GJA8 (Gap junction alpha-8 protein), Homo sapiens

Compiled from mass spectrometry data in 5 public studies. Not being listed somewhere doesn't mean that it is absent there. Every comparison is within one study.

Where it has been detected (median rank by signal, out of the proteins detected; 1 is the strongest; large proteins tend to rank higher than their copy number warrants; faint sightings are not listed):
* lens; no. 88 of 880 (2 studies, 74 to 100)
* low-density neutrophils; no. 1400 of 3100 (1 study)
* neutrophils; no. 1700 of 2800 (1 study)
* anterior lens capsule; no. 2700 of 5500 (1 study)

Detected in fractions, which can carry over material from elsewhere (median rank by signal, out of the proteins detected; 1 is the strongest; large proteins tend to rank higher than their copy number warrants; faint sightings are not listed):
* lens, urea-insoluble fraction; no. 15 of 400 (1 study)